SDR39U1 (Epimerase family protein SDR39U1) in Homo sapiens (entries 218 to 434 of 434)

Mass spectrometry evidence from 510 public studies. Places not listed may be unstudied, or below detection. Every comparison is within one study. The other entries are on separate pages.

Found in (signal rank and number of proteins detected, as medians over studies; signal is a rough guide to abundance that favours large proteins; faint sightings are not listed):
• Jurkat cells	rank 4000 of 7100 (8 studies, middle half 3600 to 4600)
• OVCAR-3 cells	rank 4500 of 8700 (2 studies, 2700 to 6200)
• HEK293 cells	rank 4100 of 7200 (25 studies, middle half 3500 to 4500)
• A549-hACE2 cells	rank 4000 of 6700 (1 study)
• MOLT-4 cells	rank 3400 of 5000 (1 study)
• articular chondrocytes	rank 4100 of 7200 (1 study)
• Caco-2 cells (Homo sapiens with Severe acute respiratory syndrome coronavirus 2)	rank 4200 of 7400 (1 study)
• melanoma	rank 4200 of 7300 (1 study)
• HUVEC	rank 3600 of 5500 (2 studies, 1100 to 6100)
• endothelial colony forming cells	rank 4500 of 8300 (1 study)
• SK-MEL-2 cells	rank 4500 of 8000 (1 study)
• embryonic stem cells	rank 4500 of 8100 (4 studies, 3500 to 5100)
• BT-474 cells	rank 4400 of 8000 (2 studies, 4000 to 4900)
• KM12L4a cells	rank 3800 of 5600 (1 study)
• A549-ACE2 cells	rank 4000 of 6300 (1 study)
• MCF10A cells	rank 4300 of 7300 (4 studies, 3600 to 5800)
• SH-SY5Y cells	rank 4500 of 8000 (8 studies, middle half 3800 to 5200)
• NCI-H2030 cells	rank 4000 of 6200 (1 study)
• SK-MEL-147 cells	rank 4500 of 8000 (1 study)
• SEM cells	rank 4600 of 8100 (1 study)
• SaOS-2 cells	rank 4200 of 7000 (1 study)
• Hep3B2.1-7 cells	rank 4100 of 6600 (1 study)
• pericytes	rank 4100 of 6500 (1 study)
• HCT116 cells	rank 4100 of 6700 (11 studies, middle half 3600 to 4600)
• liver metastasis	rank 4300 of 7000 (1 study)
• RKO cells	rank 4300 of 7300 (1 study)
• iPSC-derived endothelial cells	rank 4200 of 6700 (1 study)
• PSN1 cells	rank 4800 of 8900 (1 study)
• HPAC cells	rank 4000 of 6100 (1 study)
• A549-hACE2 cells (Homo sapiens with Severe acute respiratory syndrome coronavirus 2)	rank 4200 of 6700 (1 study)
• A549-ACE2 cells (Homo sapiens with Severe acute respiratory syndrome coronavirus 2)	rank 4100 of 6300 (1 study)
• MCF-7 cells	rank 4600 of 7800 (6 studies, 3900 to 5000)
• MIA PaCa-2 cells	rank 4800 of 8600 (1 study)
• MDA-MB-231 cells	rank 5000 of 9300 (4 studies, 2500 to 6500)
• EBC-1 cells	rank 4400 of 7100 (1 study)
• mesenchymal stem cells	rank 4300 of 6800 (1 study)
• cultured breast cell line	rank 4400 of 6900 (1 study)
• HAP1 cells	rank 4600 of 7900 (4 studies, 4300 to 5200)
• NCI-H1975 cells	rank 4700 of 7900 (1 study)
• PC-3 cells	rank 4400 of 6900 (3 studies, 2000 to 5900)
• Huh7 cells	rank 4500 of 7400 (2 studies, 4300 to 4800)
• breast	rank 4500 of 7300 (1 study)
• NCI-H660 cells	rank 5200 of 9500 (1 study)
• pancreatic tumor	rank 4900 of 8200 (2 studies, 4600 to 5100)
• ARPE-19 cells	rank 4900 of 8300 (1 study)
• SK-MEL-28 cells	rank 5600 of 11000 (1 study)
• KG-1a cells	rank 4200 of 6000 (1 study)
• hepatic stellate cells	rank 4300 of 6400 (1 study)
• LS1034 cells	rank 4900 of 7900 (1 study)
• DLD-1 cells	rank 5200 of 8900 (3 studies, 2900 to 5800)
• Huh7 cells (Homo sapiens with Severe acute respiratory syndrome coronavirus 2)	rank 4800 of 7600 (1 study)
• gastric cancer cell lines	rank 4800 of 7500 (1 study)
• OVCAR-8 cells	rank 4400 of 6300 (2 studies, 4200 to 4600)
• DAOY cells	rank 4600 of 7000 (1 study)
• COR-L24 cells	rank 5100 of 8500 (1 study)
• LNCaP AI cells	rank 4600 of 6700 (1 study)
• pericytes (Homo sapiens with Human immunodeficiency virus 1 with Severe acute respiratory syndrome coronavirus 2)	rank 4500 of 6500 (1 study)
• AsPC-1 cells	rank 4600 of 6700 (1 study)
• pericytes (Homo sapiens with Severe acute respiratory syndrome coronavirus 2)	rank 4500 of 6500 (1 study)
• foreskin fibroblasts	rank 5300 of 9000 (1 study)
• A2780 cells	rank 4800 of 7300 (1 study)
• Flp-In 293 cells	rank 5000 of 7700 (1 study)
• colorectal tumor	rank 5700 of 10000 (1 study)
• BLM cells	rank 5000 of 7700 (1 study)
• A549 cells (Homo sapiens with Influenza A virus)	rank 5400 of 8800 (2 studies, 5300 to 5400)
• K562 cells	rank 4900 of 7400 (2 studies, 4900 to 5000)
• iPSC-derived astrocytes (Homo sapiens with JC polyomavirus)	rank 5000 of 7600 (1 study)
• A549 cells	rank 5100 of 7700 (6 studies, 1300 to 5900)
• U937 cells	rank 5000 of 7300 (1 study)
• RC-K8 cells	rank 5200 of 7800 (1 study)
• SU.86.86 cells	rank 5300 of 7900 (1 study)
• A375 cells	rank 5400 of 8100 (3 studies, 4000 to 5500)
• MM.1S cells	rank 5500 of 8300 (1 study)
• MDA-MB-468 cells	rank 6400 of 11000 (1 study)
• SW620 cells	rank 5400 of 7900 (1 study)
• SW480 cells	rank 5700 of 8500 (1 study)
• neural stem cells	rank 5700 of 8400 (2 studies, 4500 to 6900)
• NCI-H929 cells	rank 5800 of 8500 (1 study)
• liver endothelial cells	rank 5900 of 8400 (1 study)
• SNU-C5 cells (Homo sapiens with Escherichia coli)	rank 6200 of 9100 (1 study)
• lymphoma cell lines	rank 6200 of 9100 (1 study)

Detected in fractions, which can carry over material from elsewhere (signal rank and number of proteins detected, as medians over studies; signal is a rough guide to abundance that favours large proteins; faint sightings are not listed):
• HEK293T cells, mitochondria	rank 570 of 2800 (2 studies, 550 to 590)
• angular gyrus, Sarkosyl-soluble fraction	rank 700 of 4000 (1 study)
• brain white matter, myelin	rank 1100 of 4600 (1 study)
• spinal cord, synaptoneurosomes	rank 1400 of 5500 (1 study)
• HEK293 cells, mitochondria	rank 1200 of 4200 (3 studies, 280 to 1700)
• angular gyrus, sarkosyl-insoluble fraction	rank 2000 of 7500 (1 study)

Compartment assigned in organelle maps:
• mitochondrion	U2OS cells, NCI-H1975 cells, NCI-H2009 cells, Flp-In 293 cells, MRC-5 cells, fibroblasts, HEK293 cells, SGBS adipocytes, iNeurons, iPSC-CMs, A549 cells

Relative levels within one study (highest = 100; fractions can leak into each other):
• SK-BR-3 cells 100, HCC1187 cells 64, LCC2 cells 62, HCC1937 cells 60, down to HCC1954 cells 44
• HCC1419 cells 100, CAL-51 cells 56, T47D cells 50, MCF7 cells 50, down to SUM149PT cells 24
• HCC2157 cells 100, MDA-MB-453 cells 94, SUM185PE cells 91, HCC1937 cells 82, down to MDA-MB-468 cells 51
• hepatocytes 100, Kupffer cells 23, hepatic stellate cells 5, liver sinusoidal endothelial cells 2
• embryoid bodies 100, embryonic stem cells 84, foreskin fibroblasts 47
• COG-LL-394h cells 100, COG-LL-355h cells 88, TMD5 cells 65, MHH-CALL-4 cells 65, down to MOLT-16 cells 20
• TT cells 100, COR-L24 cells 40, SU.86.86 cells 23, KYSE-270 cells 9
• HepG2 cells 100, SNU-182 cells 69, Hep3B cells 42, SNU-387 cells 20, down to HuH-6 cells 5
• Jurkat cells 100, NCI-H2030 cells 96, MCF7 cells 87, SK-MEL-2 cells 68, down to A431 cells 20
• LNCaP cells 100, Jurkat cells 30, HepG2 cells 20, HEK293 cells 6, down to U2OS cells 3
• HepG2 cells 100, SNU-182 cells 69, Hep3B cells 42, SNU-387 cells 20, down to PH5CM-LTb1 cells 3

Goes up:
• human 22Rv1 prostate cancer cells vs human RWPE-1 benign prostate epithelial cells | 22Rv1 prostate cancer cells vs benign RWPE-1 cells, both in MEM | 2-fold (n=3)
• migrasomes purified from human 786-O renal carcinoma cells | ITM2B knockdown vs control | 1.7-fold (n=3)
• human A549 lung adenocarcinoma cells | bleomycin (60 ug/mL, 72 h) vs DMSO control | 1.5-fold (n=5)
• human ASC/TERT1 adipose-derived mesenchymal stem cells carrying a control shRNA vector | osteogenic induction for 14 days vs growth medium (day 0), control shRNA cells | 2.4-fold (n=3)
• human bone marrow-derived mesenchymal stromal cells expanded in culture | adipogenic differentiation (14 days) vs undifferentiated | 3-fold (n=5)
• human cerebral organoids derived from stem cells | day 43 vs day 0 of differentiation | 1.3-fold (n=4)
• human cerebral organoids derived from stem cells | day 70 vs day 0 of differentiation | 1.3-fold (n=4)
• human cerebral organoids derived from stem cells | day 120 vs day 0 of differentiation | 1.4-fold (n=4)
• 10-week cortical organoids differentiated from human induced pluripotent stem cells vs human induced pluripotent stem cells (UCLiOO017-A-1 line) | cortical organoids (IDMA medium) vs undifferentiated iPSCs | quantified only in IDMA organoid (n=3)
• 10-week cortical organoids differentiated from human induced pluripotent stem cells vs human induced pluripotent stem cells (UCLiOO017-A-1 line) | cortical organoids (BrainPhys medium) vs undifferentiated iPSCs | quantified only in BrainPhys organoid (n=3)
• cultured human cells (FamC set) | Torin vs DMSO | 1.4-fold (n=4)
• cultured human cells (FamB set) | Torin vs DMSO | 1.4-fold (n=4)
• human neural stem cells differentiated in culture for 14 days vs human neural stem cells in culture | 14 days of differentiation (PBS) vs undifferentiated | 1.7-fold (n=3)
• human neocortex-derived neuroepithelial stem cell cultures | 30 days of differentiation vs undifferentiated stem cells | 5.8-fold (n=3)
• human neocortex-derived neuroepithelial stem cell cultures | 60 days of differentiation vs undifferentiated stem cells | 12-fold (n=3)
• human neocortex-derived neuroepithelial stem cell cultures | 90 days of differentiation vs undifferentiated stem cells | 12-fold (n=3)
• human neocortex-derived neuroepithelial stem cell cultures | 120 days of differentiation vs undifferentiated stem cells | 8-fold (n=2)
• adipocytes differentiated in culture from stromal vascular fraction cells of human subcutaneous adipose tissue | rosiglitazone vs solvent control | 4.5-fold (n=7)
• human EW-7 Ewing sarcoma cells with doxycycline-inducible EWSR1-FLI1 shRNA | doxycycline-induced EWSR1-FLI1 knockdown vs untreated | 2-fold (n=3)
• human HEK293 wild-type cells | hypoxia (1% O2, 1 week) vs normoxia (21% O2) | 1.5-fold (n=3)
• human HFF-1 foreskin fibroblasts | HCMV infection (48 h) vs mock, in ZAP knockout cells | 1.7-fold (n=4)
• human HMC3 microglial cells | Torin2 (24 h) vs DMSO | 1.5-fold (n=3)
• NP-40-insoluble fraction of human IMR90 lung fibroblasts | replicative senescent vs proliferative, both ATP-supplemented | 1.8-fold (n=4)
• NP-40-soluble fraction of human IMR90 lung fibroblasts | replicative senescent vs proliferative, both ATP-supplemented | 1.6-fold (n=4)
• total lysate of human IMR90 lung fibroblasts | replicative senescent vs proliferative | 1.5-fold (n=4)
• proliferative early-passage human IMR90 lung fibroblasts | serum starvation (0.01% FBS, 1 day) vs complete medium | 1.6-fold (n=3)
• induced hepatocytes differentiated from human iPSCs in culture vs human induced pluripotent stem cells | induced hepatocytes vs iPSCs, both control | 2.2-fold (n=5)
• human hiPSC-derived Ngn2-induced neurons vs human hiPSCs | Ngn2-induced neurons (18 days) vs hiPSCs | 15-fold (n=2)
• human iPSC-derived NGN2-induced glial-free excitatory neurons (igNeurons) differentiated from iPSCs | 9 days of differentiation vs undifferentiated iPSCs | 2.4-fold (n=3)
• human iPSC-derived NGN2-induced glial-free excitatory neurons (igNeurons) differentiated from iPSCs | day 40 neurons vs undifferentiated iPSCs | 8.4-fold (n=3)
• human iPSC-derived cells carrying doxycycline-inducible NGN2, cultured feeder-free | day 7 of neuronal induction vs undifferentiated iPSCs | 2.6-fold (n=3)
• human iPSC-derived cells carrying doxycycline-inducible NGN2, cultured feeder-free | day 14 of neuronal induction vs undifferentiated iPSCs | 3.4-fold (n=3)
• human iPSC-derived cardiomyocytes | day 60 vs day 5 of maturation, wild type | 8-fold (n=3)
• human iPSC-derived cardiomyocytes | day 60 vs day 5 of maturation, cTnC D65A mutant | 7.4-fold (n=3)
• human induced pluripotent stem cells differentiated into keratinocytes in culture | day 17 of differentiation vs day 0 | 2-fold (n=5)
• human KOLF2.1J iPSCs differentiated into neurons in culture | day 10 of neuronal differentiation vs undifferentiated iPSCs | 2.6-fold (n=5)
• human KOLF2.1J iPSCs differentiated into neurons in culture | day 14 of neuronal differentiation vs undifferentiated iPSCs | 3.5-fold (n=5)
• human KOLF2.1J iPSCs differentiated into neurons in culture | day 21 of neuronal differentiation vs undifferentiated iPSCs | 3.7-fold (n=5)
• human KOLF2.1J iPSCs differentiated into neurons in culture | day 28 of neuronal differentiation vs undifferentiated iPSCs | 2.7-fold (n=5)
• human Ff-I01 iPSCs differentiated into hepatocyte-like cells in 2D culture | day 13 of differentiation vs day 0 iPSCs | 2.3-fold (n=3)
• human Ff-I01 iPSCs differentiated into hepatocyte-like cells in 2D culture | day 17 of differentiation vs day 0 iPSCs | 6-fold (n=2)
• human Ff-I01 iPSCs differentiated into hepatocyte-like cells in 2D culture | day 21 of differentiation vs day 0 iPSCs | 3.6-fold (n=3)
• human K562 cells with SNORD127 gene inactivated | PMA vs untreated, in SNORD127-inactivated cells | 2.5-fold (n=3)
• human K562 cells with SNORD98 gene inactivated | PMA vs untreated, in SNORD98-inactivated cells | 1.7-fold (n=4)
• immortalized human KM155C25 skeletal muscle satellite cells | differentiation day 1 (24 h) vs proliferating myoblasts (day -1) | 1.4-fold (n=3)
• immortalized human KM155C25 skeletal muscle satellite cells | differentiation day 2 (48 h) vs proliferating myoblasts (day -1) | 1.6-fold (n=3)
• immortalized human KM155C25 skeletal muscle satellite cells | differentiation day 3 (72 h) vs proliferating myoblasts (day -1) | 1.7-fold (n=3)
• immortalized human KM155C25 skeletal muscle satellite cells | differentiation day 4 (96 h) vs proliferating myoblasts (day -1) | 1.9-fold (n=3)
• human LNCaP prostate cancer cells grown in 2D culture | apalutamide-resistant vs parental | quantified only in Apalutamide-resistant 2D (n=3)
• human LNCaP prostate cancer cells grown as 3D organoids in matrix | apalutamide-resistant vs parental | 2-fold (n=4)
• human LNCaP prostate cancer cells vs human RWPE-1 benign prostate epithelial cells | LNCaP prostate cancer cells vs benign RWPE-1 cells, both in MEM | 3-fold (n=3)
• human LUHMES cells differentiated towards neurons in culture | day 15 of differentiation vs day 0, wild type | 2.5-fold (n=3)
• human MCF7 breast cancer cells | STARD7 shRNA knockdown vs control shRNA | 1.6-fold (n=3)
• human MCF7 breast cancer cells | long-term estrogen-deprived (LTED) vs parental, both serum-starved and unstimulated | 1.6-fold (n=3)
• human MCF7 breast cancer cells | long-term estrogen-deprived (LTED) cells in their own estrogen-free medium vs parental cells in normal medium | 2.1-fold (n=3)
• human MCF7 breast cancer cells | long-term estrogen deprivation vs parental regular medium | 1.9-fold (n=3)
• human MDA-MB-231 breast cancer cells | palbociclib (7 days) vs DMSO, in serum-containing medium | 1.4-fold (n=2)
• human OMM2.5 uveal melanoma cells expressing Cas9 with a doxycycline-inducible CDS2 sgRNA | doxycycline-induced CDS2 knockout vs DMSO vehicle | 1.4-fold (n=3)
• pancreatic cells differentiated in vitro from human embryonic stem cell line HUES8 | day 59 duct-like organoids vs day 13 pancreatic progenitors | 1.6-fold (n=3)
• human ReNcell neural stem cells differentiated into neurons | day 8 vs day 0 of neuronal induction, 2D culture | 1.8-fold (n=2)
• human ReNcell neural stem cells differentiated into neurons | day 18 vs day 0 of neuronal induction, 2D culture | 2.9-fold (n=2)
• human ReNcell neural stem cells differentiated into neurons | day 3 vs day 0 of neuronal induction, 3D culture | 1.6-fold (n=2)
• human ReNcell neural stem cells differentiated into neurons | day 8 vs day 0 of neuronal induction, 3D culture | 1.9-fold (n=2)
• human ReNcell neural stem cells differentiated into neurons | day 18 vs day 0 of neuronal induction, 3D culture | 2-fold (n=2)
• human RPE1 cells arrested in G1 with palbociclib | palbociclib 6 days vs 2 days | 1.6-fold (n=3)
• human SH-SY5Y neuroblastoma cells | differentiated vs undifferentiated, wild type | 5.4-fold (n=3)
• human SH-SY5Y neuroblastoma cells | retinoic acid in 10% FBS for 6 days vs undifferentiated | 2.2-fold (n=3)
• formalin-fixed paraffin-embedded testis biopsies from men with azoospermia | Sertoli cell only syndrome vs obstructive azoospermia with normal spermatogenesis | 4.1-fold (n=9)
• PMA-differentiated human THP-1 macrophages | MVA infection (12 h) vs mock-infected (12 h) | 1.5-fold (n=2)
• PMA-differentiated human THP-1 macrophages | MVA infection with cytosine arabinoside (12 h) vs mock-infected (12 h) | 1.3-fold (n=2)
• human U1 promonocytic cells latently infected with HIV-1 | DON vs untreated | 1.4-fold (n=3)
• human U251 glioblastoma cells under continuous temozolomide treatment | temozolomide for 10 days vs untreated | 1.5-fold (n=5)
• human WaGa Merkel cell carcinoma cells | TA shRNA knockdown vs no knockdown, both with doxycycline for 9 days | 2.4-fold (n=3)

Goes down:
• differentiated polarized monolayers of human ARPE-19 cells | LPS (24 h) vs untreated | 1.4-fold (n=3)
• primary B cells isolated from human peripheral blood and cultured | EBV infection (2 days) vs uninfected | 1.8-fold (n=3)
• primary B cells isolated from human peripheral blood and cultured | EBV infection (4 days) vs uninfected | 3.9-fold (n=3)
• primary B cells isolated from human peripheral blood and cultured | EBV infection (7 days) vs uninfected | 4.4-fold (n=3)
• primary B cells isolated from human peripheral blood and cultured | EBV infection (14 days) vs uninfected | 4.6-fold (n=3)
• colorectal adenocarcinoma tissue of colorectal cancer patients vs colonic mucosa of colorectal cancer patients | colorectal adenocarcinoma vs matched benign colonic mucosa | 1.9-fold (n=15)
• patient-derived GNS166 glioma stem cells cultured as adherent neural stem cell cultures | 5 µM FRB44 vs untreated | 1.5-fold (n=4)
• mitochondria isolated from human HEK293 cells | GTPBP8 knockout vs wild type | 3.9-fold (n=3)
• human HEK293 cells | COX6B1 knockout vs wild type | 1.8-fold (n=3)
• immature hepatocytes (day 16 of differentiation) derived from human embryonic stem cells | HNF4A DNA-binding domain deletion vs wild type, at day 16 | 1.9-fold (n=4)
• human HT-29 colorectal adenocarcinoma cells | 25 µM mitragynine (24 h) vs DMSO vehicle | 2.1-fold (n=5)
• human HT-29 colorectal adenocarcinoma cells | 50 µM mitragynine (24 h) vs DMSO vehicle | 1.9-fold (n=5)
• laser-microdissected inner epidermis (excluding stratum corneum) of human skin biopsies | lesional vs non-lesional skin of psoriasis patients | 1.6-fold (n=8)
• RIPA-soluble protein fraction of human liver tissue | severe alcohol-related hepatitis vs healthy liver | 1.6-fold (n=11)
• human MDA-MB-231 triple-negative breast cancer cells | TR-57 (150 nM, 48 h) vs DMSO vehicle | 1.6-fold (n=11)
• formalin-fixed paraffin-embedded pancreas tissue from people | pancreatic ductal adenocarcinoma vs normal | 2.1-fold (n=9)
• human PC-3 prostate cancer cells | long-term zinc treatment vs untreated | quantified only in PC-3 control (n=3)
• laser-microdissected cells from formalin-fixed prostate tissue of a patient with signet ring cell carcinoma | signet ring carcinoma cells vs non-cancerous epithelial cells | 2-fold (n=3)
• human PSN1 pancreatic cancer cells | JNJ-64619178 plus indisulam (96 h) vs DMSO | 1.6-fold (n=8)
• human induced pluripotent stem cell-derived retinal pigment epithelium monolayers | 48 h after enzymatic dissociation vs undissociated monolayer | 1.5-fold (n=3)
• human SK-BR-3 breast cancer cells | lapatinib plus human serum vs lapatinib alone | 1.9-fold (n=2)
• human SK-MEL-2 melanoma cells | CDS2 knockout vs control sgRNA | 2.3-fold (n=4)
• human SKOV3-IP1 ovarian cancer cells | 500 nM decitabine vs untreated | 2-fold (n=3)
• human SUM159 breast cancer cells | MZ1-resistant vs parental | 4.2-fold (n=4)

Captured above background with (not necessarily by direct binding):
• StcE E447D mucin pull-downs from human Capan-2 pancreatic cancer cell lysate vs human Capan-2 pancreatic cancer cell lysate | StcE E447D pull-down vs unenriched lysate | 18-fold (n=3)
• streptavidin pull-downs of mitochondrial fractions from human cultured cells expressing TurboID (BF) fusions | NDUFA9 pull-down vs mitochondrial-targeted control, empty vector, DMSO | 3.6-fold (n=3)
• streptavidin pull-downs of mitochondrial fractions from human cultured cells expressing TurboID (BF) fusions | ATP5A pull-down vs mitochondrial-targeted control, empty vector, DMSO | 5.2-fold (n=3)
• Strep-Tactin pull-downs from human HEK293T cell lysate | ubiquitin pull-down vs empty beads | quantified only in ubiquitin (n=3)
• XO44 kinase-probe pull-downs from human HEK293T cells | XO44 probe vs no probe | quantified only in probe only (n=2)
• anti-His pull-downs from human HEK293T Flp-In T-REx cells after DSP cross-linking and digitonin lysis | AFG3L2-His pull-down vs cells without His-tagged bait | 2.9-fold (n=4)
• anti-His pull-downs from human HEK293T Flp-In T-REx cells after DSP cross-linking and digitonin lysis | AFG3L2 E408Q-His pull-down vs cells without His-tagged bait | 2.4-fold (n=4)
• streptavidin pull-downs of biotinylated proteins from human HEK293 T-REx cells expressing miniTurboID-V5 | PRICKLE3 miniTurboID vs miniTurboID alone | 3.3-fold (n=5)
• XO44 probe pull-downs from human MV4-11 cells | 1 µM XO44 probe vs no probe (DMSO only) | 27-fold (n=2)

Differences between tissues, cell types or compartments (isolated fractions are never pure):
• Homo sapiens | primary adipocytes vs stromal vascular fraction | 1.8-fold higher (n=7)
• extracellular vesicles isolated by density gradient from postmortem brain tissue of individuals with Alzheimer's disease | density fraction 7 (mitochondria-enriched EVs) vs fraction 4 (endo-lysosomal-enriched EVs) | 5-fold higher (n=8)
• extracellular vesicles isolated by density gradient from postmortem brain tissue of individuals with Alzheimer's disease | density fraction 8 vs fraction 1 | 7.1-fold higher (n=5)
• Homo sapiens CD4+ T cells | membrane/organelle fraction vs cytosol, resting cells | 3.9-fold higher (n=3)
• Homo sapiens | foreskin fibroblasts vs H9 embryonic stem cells | 1.8-fold lower (n=3)
• Homo sapiens | hepatic stellate cells vs hepatocytes | 15-fold lower (n=3)
• Homo sapiens | HepG2 cells vs PH5CH hepatocytes | 5.8-fold higher (n=3)
• Homo sapiens | liver sinusoidal endothelial cells vs hepatocytes | 65-fold lower (n=3)
• extracellular vesicles from human MDA-MB-231 breast cancer cells | MoVes vs small EVs | quantified only in MoVes (n=3)
• Homo sapiens | hSYN1::dTomato+ neurons vs SOX2::EGFP+ progenitors at day 120 | 1.3-fold higher (n=3)
• Homo sapiens | regulatory T cells vs conventional CD4+ T cells | 1.7-fold lower (n=3)
• Homo sapiens | skull vs pelvis | 1.6-fold higher (n=15)